arpc2, Arp2/3 complex 34 kDa subunit, Danio rerio

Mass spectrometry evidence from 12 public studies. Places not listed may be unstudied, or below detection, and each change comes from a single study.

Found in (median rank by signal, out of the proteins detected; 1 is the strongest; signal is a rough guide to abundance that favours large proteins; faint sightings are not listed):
• gastrointestinal tract — no. 320 of 1700 (1 study)
• sperm — no. 620 of 4700 (1 study)
• endothelial cells — no. 480 of 2000 (1 study)
• atrium — no. 810 of 5300 (1 study)
• PAC2 cells — no. 960 of 6400 (1 study)
• ventricle — no. 980 of 5000 (1 study)
• liver — no. 1100 of 5200 (1 study)
• larval trunk — no. 1300 of 5700 (1 study)
• heart atrium — no. 580 of 830 (1 study)
• embryo — no. 1300 of 2700 (2 studies, 1000 to 1600)
• eye — no. 1500 of 2700 (1 study)

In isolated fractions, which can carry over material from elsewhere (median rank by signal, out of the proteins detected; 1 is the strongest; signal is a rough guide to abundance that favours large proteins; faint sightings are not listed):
• lens, nucleus — no. 270 of 1500 (1 study)
• lens, cortex — no. 410 of 1600 (1 study)

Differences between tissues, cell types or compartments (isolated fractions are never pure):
• lens of adult wild-type AB zebrafish | lens nucleus vs lens cortex | 1.6x higher (n=3)